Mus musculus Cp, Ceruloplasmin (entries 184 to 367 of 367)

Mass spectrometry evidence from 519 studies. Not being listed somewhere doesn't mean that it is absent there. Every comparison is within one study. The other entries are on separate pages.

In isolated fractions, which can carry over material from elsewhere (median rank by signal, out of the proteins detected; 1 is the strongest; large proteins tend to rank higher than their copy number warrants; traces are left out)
blood plasma, extracellular vesicles; #42 of 1200 (2 studies, 40 to 44)
spleen, integral membranes; #65 of 2200 (1 study)
blood plasma, extracellular vesicles (Mus musculus with Homo sapiens with Plasmodium vivax); #22 of 250 (1 study)
blood serum, depleted of abundant proteins; #39 of 740 (5 studies, 19 to 360)
prostate organoids, culture medium; #28 of 310 (1 study)
astrocytes, culture medium; #100 of 3400 (1 study)
blood plasma, depleted of abundant proteins; #36 of 180 (1 study)
adipocytes, extracellular vesicles; #120 of 1800 (1 study)
cortical cultures, culture medium; #160 of 2500 (1 study)
lung, extracellular vesicles; #180 of 2600 (1 study)
blood serum, HDL; #98 of 610 (1 study)
cancer-associated fibroblasts, culture medium; #240 of 3400 (1 study)
3T3-J2 fibroblasts, culture medium; #140 of 1100 (1 study)
gonadal white adipocytes, culture medium; #350 of 6900 (1 study)
brain endothelial cells, culture medium; #190 of 2000 (1 study)
lung, integral membranes; #210 of 2200 (1 study)
Tm1 cells, culture medium; #150 of 940 (1 study)
heart, membranes; #340 of 4900 (1 study)
liver, extracellular matrix; #270 of 2800 (1 study)
retina, membranes; #260 of 2600 (2 studies, 260 to 270)
Engelbreth-Holm-Swarm sarcoma, extracellular matrix; #220 of 1600 (1 study)
lung, soluble fraction; #240 of 1900 (1 study)
retina outer nuclear layer, outer nuclear layer; #330 of 3200 (1 study)
Melan-a cells, culture medium; #170 of 850 (1 study)
lung, insoluble fraction; #270 of 2000 (1 study)
C2C12 myotubes, culture medium; #220 of 1200 (1 study)
heart left ventricle, soluble fraction; #420 of 3800 (1 study)
MC3T3-E1 cells, matrix vesicles; #300 of 1600 (1 study)
placenta, extracellular vesicles; #270 of 1200 (1 study)
blood serum, VLDL; #250 of 960 (1 study)
heart, integral membranes; #260 of 1100 (1 study)
skeletal muscle, cytosol; #350 of 1500 (1 study)
liver, post-nuclear supernatant; #580 of 3800 (1 study)
gastrocnemius muscle, soluble fraction; #610 of 4300 (1 study)
primary hepatocytes, insoluble fraction; #440 of 2200 (1 study)
tail tendon, soluble fraction; #510 of 2500 (1 study)
cortical cultures, culture medium (Mus musculus with Human alphaherpesvirus 1); #520 of 2600 (1 study)
spinal cord, insoluble fraction; #630 of 3800 (1 study)
liver, cytoplasm; #930 of 6600 (1 study)
kidney, extracted fraction; #630 of 2300 (1 study)
retina photoreceptor segments, photoreceptor segments; #740 of 3000 (1 study)
liver, mitochondria; #650 of 2200 (1 study)
heart, mitochondria; #700 of 2500 (2 studies, 530 to 870)
dermal microvascular endothelial cells, extracellular vesicles; #960 of 3300 (1 study)
brain endothelial cells, extracellular vesicles; #1400 of 4900 (1 study)
lung, nuclear extract; #2000 of 7400 (1 study)
cerebral cortex, cytosol; #2400 of 8200 (1 study)

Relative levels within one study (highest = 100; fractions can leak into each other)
left atrium 100, right atrium 100, left ventricle 40, right ventricle 34
kidney 100, liver 98, brain 37
liver 100, kidney 90, brain 35
subcutaneous white adipose tissue 100, gonadal adipose tissue 67, heart 54, lung 47, down to brain 8
sciatic nerve 100, dorsal root ganglion 41, paw skin 30, dorsal spinal cord 6
fractions of 4T1 cells: small extracellular vesicles 100, 2800 g pellet 39, large extracellular vesicles 39, motile vesicles 11, down to blebbisomes 5

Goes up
low-quality vs standard-quality feeder layer, medium at 6 h — conditioned medium of lethally irradiated mouse 3T3-J2 fibroblast feeder cells — 3.1x (n=3)
low-quality vs standard-quality feeder layer, medium at 16 h — conditioned medium of lethally irradiated mouse 3T3-J2 fibroblast feeder cells — 4.9x (n=3)
Lactobacillus reuteri lysate vs untreated, day 2 of differentiation — 3T3-L1 adipocytes differentiated in culture — 3x (n=4)
Lactobacillus reuteri lysate vs untreated, day 8 of differentiation — 3T3-L1 adipocytes differentiated in culture — 4.6x (n=4)
day 15 vs day 13 — amniotic fluid of mouse fetuses — 2x (n=3)
high-fat diet vs normal chow diet — aorta arch of adult male Ldlr-/- mice — 2x (n=5)
high-fat diet vs regular chow diet, 3 months — aorta of Ldlr-deficient mice — 1.7x (n=4)
high-fat diet vs regular chow diet, 6 months — aorta of Ldlr-deficient mice — 2.4x (n=4)
smooth muscle Srf knockout vs Cre-negative control — whole aorta of Srf-floxed mice treated with tamoxifen — 1.6x (n=6)
high-fat diet vs chow diet, both without exercise — blood plasma of male C57BL/6J mice — 2x (n=11)
Candida albicans infection vs naive, in wild-type mice — blood plasma of C57BL/6J wild-type mice — 5x (n=6)
Candida albicans infection vs naive, in TCRα-deficient mice — blood plasma of TCRα-deficient mice — 2x (n=6)
yeast infection (72 h) vs naive, in wild-type mice — blood plasma of 8-week-old C57BL/6J wild-type mice — 5x (n=6)
yeast infection (72 h) vs naive, in TCRα-knockout mice — blood plasma of 8-week-old TCRα-knockout mice — 2x (n=6)
5 days after Trypanosoma brucei brucei infection vs before infection, in haptoglobin-knockout mice — blood plasma of haptoglobin-knockout mice — 2.1x (n=4)
malaria-associated ARDS at 7 days post-infection vs uninfected control — serum of adult male DBA/2 mice — 3.1x (n=4)
malaria-associated ARDS at 9 days post-infection vs uninfected control — serum of adult male DBA/2 mice — 3.7x (n=4)
malaria-associated ARDS at 7 days post-infection vs uninfected control — DTT/ACN-treated serum of adult male DBA/2 mice — 4.2x (n=4)
malaria-associated ARDS at 7 days post-infection vs uninfected control — TCA/acetone-precipitated serum of adult male DBA/2 mice — 2.9x (n=4)
malaria-associated ARDS at 9 days post-infection vs uninfected control — TCA/acetone-precipitated serum of adult male DBA/2 mice — 2.9x (n=4)
adenine-induced chronic kidney disease vs control diet, both vehicle-treated — tibial bone marrow of adult male C57BL/6JCrl mice — 1.7x (n=5)
Compound 27 Elovl1 inhibitor (7 days) vs vehicle — membrane fraction of bone marrow cells from INR leukemic mice co-cultured with bone marrow endothelial cells — 2.4x (n=3)
LPS (10 ng/ml, 24 h) vs untreated — bone marrow-derived macrophages differentiated in vitro with M-CSF from C57BL/6J mice — 4x (n=4)
LPS plus dexamethasone vs LPS alone (24 h) — bone marrow-derived macrophages differentiated in vitro with M-CSF from C57BL/6J mice — 1.5x (n=4)
LPS vs vehicle — brains of adult mice — 1.6x (n=5)
high-fat diet vs normal chow diet — interscapular brown adipose tissue of mice — 1.6x (n=4)
insulin (10 nM, 6 h) vs untreated — conditioned serum-free medium of differentiated C2C12 myotubes — 1.7x (n=5)
Acly shRNA knockdown vs control — mouse C3H10T1/2 cells — 2.1x (n=3)
unstable plaque vs healthy plaque-free artery — carotid artery and aortic vessel segments of ApoE-/- C57BL/6J mice on a high-fat diet after tandem stenosis surgery — 1.8x (n=8)
DSS colitis day 10 vs healthy — decellularized extracellular matrix of colon from mice — 2.2x (n=5)
adenine-induced chronic kidney disease vs control diet, both vehicle-treated — tibial cortical bone of adult male C57BL/6JCrl mice with bone marrow removed — 1.5x (n=5)
treated vs untreated — distal colon of mice — 2.4x (n=8)
microgravity vs artificial 1 g, both during spaceflight — femoral diaphysis of C57BL/6J mice flown on the International Space Station — 1.9x (n=5)
COX10 knockout vs wild type — gastrocnemius muscle of adult male mice — 1.7x (n=3)
unilateral ureteral obstruction vs sham operation — kidney of adult mice — 5.5x (n=5)
sepsis-associated acute kidney injury vs sepsis without kidney injury, both 24 h after LPS — kidney of adult male C57BL/6 mice — 1.6x (n=6)
liver-specific Uox knockout vs control — kidney of mice with hepatocyte-specific Uox deletion and control mice — 1.5x (n=6)
old (20 months) vs young (3 months) — left ventricle of male C57BL/6J mice — 2.1x (n=5)
DEN-induced tumor vs saline-treated liver — mitochondria isolated from liver of adult C3H/HeJ mice — 5.3x (n=8)
DEN-induced tumor vs nontumor tissue of DEN-treated mice — mitochondria isolated from liver of adult C3H/HeJ mice — 4.6x (n=9)
hepatocyte-specific HyD-LIR-Venus expression (Alb-Cre) vs HyD-LIR flox/flox control without Cre — livers of 5-week-old HyD-LIR flox/flox mice — 2.7x
Apc/Smad4 intestinal cancer cachexia vs wild-type littermates, females — liver of C57BL/6N-background mice — 1.5x (n=2)
Apc/Smad4 intestinal cancer cachexia vs wild-type littermates, males — liver of C57BL/6N-background mice — 1.6x (n=2)
SEKI melanoma xenograft cachexia vs tumour-free controls, females — liver of BALB/c nude mice — 2.2x (n=2)
SEKI melanoma xenograft cachexia vs tumour-free controls, males — liver of BALB/c nude mice — 1.7x (n=2)
CDAHFD vs regular chow — liver of mice — 1.9x (n=6)
CCl4 vs olive oil control — liver of male C57BL/6 mice — 1.4x (n=3)
MYC-driven hepatocellular carcinoma (MYC on) vs normal liver (MYC off) — liver of LAP-tTA/tetO-MYC mice — 4.8x (n=9)
HPRT1 DsiRNA lipid nanoparticles vs no lipid nanoparticles, wild type — liver of mice — 2.4x (n=3)
hepatocyte Tsc1 knockout with RagA GTP vs wild type — livers of adult female mice after 24 h fasting — 1.4x (n=4)
high-fat diet with ethanol in drinking water vs untreated — peptidisc membrane protein library from liver of mice — 6.2x (n=3)
high-fat diet vs regular chow diet, 6 months — liver of Ldlr-deficient mice — 2.3x (n=6)
hepatocyte-specific Atg7 knockout vs control — cytoplasmic fraction of livers from 3-month-old C57BL/6 mice — 3x
hepatocyte Atg7 knockout with p62 S351A vs control — cytoplasmic fraction of livers from 3-month-old C57BL/6 mice — 2.5x
hepatocyte Atg7 knockout with p62 T352A vs control — cytoplasmic fraction of livers from 3-month-old C57BL/6 mice — 1.8x
C26 tumour-bearing cachexia vs PBS control, both vehicle-treated — liver of adult male CD2F1 mice — 1.7x (n=4)
high-fat diet vs normal chow diet — liver of mice — 1.6x (n=8)
H5N1 NS1 mutant (7 d) vs mock — lungs of 22-week-old C57BL/6J mice — 4.9x (n=3)
LPS vs saline control — lung of adult male C57BL/6 mice — 1.6x (n=3)
LPS plus insulin vs saline control — lung of adult male C57BL/6 mice — 1.7x (n=3)
bleomycin-induced fibrosis at day 28 vs healthy day 0 — lung tissue of mice — 1.5x (n=4)
bleomycin (21 days) vs PBS, in wild type — lung of adult C57BL/6J mice — 1.8x (n=3)
day 21 vs day 7 of osteogenic differentiation — matrix vesicles isolated from extracellular matrix of MC3T3-E1 mouse osteoblast cultures — 2.9x (n=3)
CpG vs mock — MutuDC dendritic cell line from mouse — quantified only in CpG (n=3)
P0 vs E17 — neocortex lysate of CD-1 mice — 2.3x (n=3)
cerulein-induced acute pancreatitis vs sham — pancreas of mice — 2.5x (n=6)
beta-cell Vps41 knockout vs floxed control — pancreatic islets of female mice — 3.2x (n=3)
doxycycline-induced ERG expression vs untreated — secreted proteins in conditioned medium of mouse prostate organoids carrying a doxycycline-inducible ERG vector — 2x (n=4)
treated vs untreated — proximal colon of mice — 2.1x (n=8)
AdipoR1 knockout vs wild type — neural retina of mice — 1.7x (n=6)
rd10 retinal degeneration vs wild type — retinas of young adult C57BL/6J mice raised in the dark until P28 then in cyclic light — 1.5x (n=6)
Pkp2 conditional knockout vs control — right ventricle of mice — 1.4x (n=5)
old (20 months) vs young (3 months) — right ventricle of male C57BL/6J mice — 2.2x (n=5)
old vs young — back skin of mice — 1.6x (n=4)
skin incision vs sham — skin of mice — 2.6x (n=3)
imiquimod with vehicle gel vs vehicle gel only — back skin of adult mice — 2.4x (n=6)
4 weeks vs 1 week of age — spleen of C57BL/6J mice — 3x (n=10)
corneal abrasion (18 h) vs basal, in Pax6+/- mutant mice — tears of adult female mice — 17x (n=5)
corneal abrasion (18 h) vs basal, in Pax6+/- mutant mice — tears of adult male mice — 14x (n=5)
human aromatase overexpression (AROM+) vs wild type — testis of 11-month-old male mice — 4.8x (n=3)
2 weeks of hormone pellet vs before treatment — urine of mice — 10x (n=8)
8 weeks of hormone pellet vs before treatment — urine of mice — 8.6x (n=8)
old (20 months) vs young (3 months) — ventricular septum of male C57BL/6J mice — 2.2x (n=5)

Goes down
LPS (4 h) vs saline — top7-abundant-protein-depleted plasma of C57BL/6J mice — 1.9x (n=3)
1 µM angiotensin II vs control — small extracellular vesicles from mouse brain endothelial cells — 1.7x (n=3)
JQ1 vs no inhibitor, both with poly I:C — extracellular vesicles from bronchoalveolar lavage fluid of C57BL/6J mice — 4.1x (n=6)
ZL0454 vs no inhibitor, both with poly I:C — extracellular vesicles from bronchoalveolar lavage fluid of C57BL/6J mice — 3.1x (n=6)
Emc3 knockout vs floxed control — brown adipose tissue of mice — 1.8x (n=3)
Psme3 siRNA vs control luciferase siRNA — mouse C2C12 myoblast cells — 1.9x (n=2)
germ-free vs conventional microbiota — cecum of adult female C57BL/6J mice — 1.6x (n=7)
neonatal vs normal-hearing adult — cochleae of male BALB/c mice vs cochleae of adult male BALB/c mice — 1.8x (n=3)
200 nM halofuginone (5 h) vs untreated, in eIF2α S/S cells — mouse embryonic fibroblasts with wild-type eIF2α (S/S) — 1.5x (n=2)
8 weeks high-fat diet vs 8 weeks regular chow — epididymal visceral white adipose tissue of mice — 1.6x (n=5)
4 weeks high-fat diet then 4 weeks chow vs 8 weeks regular chow — epididymal visceral white adipose tissue of mice — 1.7x (n=5)
TGFB1 vs untreated, in wild-type hepatocytes — conditioned medium (secretome) of cultured wild-type mouse hepatocytes — 5.9x (n=4)
TGFB1 vs untreated, in c-Rel knockout hepatocytes — conditioned medium (secretome) of cultured c-Rel knockout mouse hepatocytes — 3.4x (n=4)
Kras G12D induction (doxycycline 24 h) vs uninduced — RNA-crosslinked protein interface fraction (OOPS) of mouse iKras pancreatic ductal adenocarcinoma cells — 1.5x (n=6)
Slc6a6 (TauT) knockout vs wild type — Lin-negative leukemia stem cells sorted from spleens of leukemic mice — 2.9x (n=5)
NPLC0393 vs no NPLC0393, both with CCl4 — liver of male C57BL/6 mice — 1.4x (n=3)
IMT vs vehicle, both on a chow diet — ultrapure mitochondria isolated from liver of adult male C57BL/6N mice on a chow diet — 1.5x (n=3)
4 weeks vs 1 week of age — liver of C57BL/6J mice — 1.7x (n=10)
Adh5 knockout vs wild type, both bleomycin-treated — lung of adult C57BL/6J mice — 1.7x (n=3)
32 °C vs 37 °C, both in 350 mOsm/l medium — quiescent primary lung fibroblasts from mice, grown to confluence in culture — 1.7x (n=2)
low arginine vs normal arginine medium, both with GCN2iB — mouse MBEC4 brain microvascular endothelial cells — 1.7x (n=3)
BB94 vs DMSO — conditioned medium of cultured pancreatic cancer cells derived from KPCP mouse tumors — 2.2x (n=3)

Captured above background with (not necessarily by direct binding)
TurboID pull-down vs general negative control — TurboID streptavidin pull-downs from mouse embryonic fibroblast cells — 4x (n=5)
anti-IgLON5 antibody-induced IgLON5 cluster proximity labeling vs control IgG labeling — primary hippocampal neurons from wild-type neonatal mice cultured to DIV12, biotinylated by antibody-guided proximity labeling — 3.6x (n=4)
SSBP1 antibody vs PABPC1 antibody — antibody-guided proximity-labeling pull-downs from mouse RAW264.7 macrophage cells — 3.5x (n=3)
B2 SINE 5' fragment RNA pull-down vs biotin-only pull-down — sciatic nerve axoplasm of mice, pulled down with biotinylated RNA — 2.9x (n=3)
B2 SINE 3' fragment RNA pull-down vs biotin-only pull-down — sciatic nerve axoplasm of mice, pulled down with biotinylated RNA — 2.5x (n=3)

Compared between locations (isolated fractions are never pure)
big EVs vs small EVs — Mus musculus 4T1 cells — 3.1x lower (n=3)
MoVes vs small EVs — extracellular vesicles from mouse 4T1 breast cancer cells — 8.1x lower (n=3)
MoVes vs large EVs — extracellular vesicles from mouse 4T1 breast cancer cells — 4x lower (n=3)
brain capillary fraction vs whole brain lysate — Mus musculus — 11x higher (n=4)
isolated brain endothelial cells vs full brain tissue — Mus musculus — 11x higher (n=4)
cerebellum vs frontal cortex — Mus musculus — 2.2x higher (n=8)
dorsal spinal cord vs dorsal root ganglia — Mus musculus — 7.2x lower (n=6)
kidney vs brain — Mus musculus — 2.7x higher (n=2)
kidney vs brain — Mus musculus — 2.5x higher (n=2)
kidney vs liver, ZT4 — Mus musculus nuclear extract — 1.7x higher (n=3)
left atrium vs left ventricle — heart tissue of mice — 2.1x higher (n=3)
liver vs brain — Mus musculus — 2.6x higher (n=2)
liver vs brain — Mus musculus — 2.8x higher (n=2)
lung vs kidney — Mus musculus — quantified only in lung (n=3)
lung vs liver — Mus musculus membranes — 3.5x higher (n=3)
lung vs liver, ZT7 — Mus musculus nuclear extract — 5.4x higher (n=3)
lung vs liver, ZT10 — Mus musculus nuclear extract — 2.4x higher (n=3)
mesangial cells vs endothelial cells — Mus musculus — 270x higher (n=5)
podocytes vs endothelial cells — Mus musculus — 15x higher (n=5)
outer nuclear layer vs photoreceptor segments, in control mice — Mus musculus — 2.5x higher (n=6)
right atrium vs right ventricle — heart tissue of mice — 2.7x higher (n=3)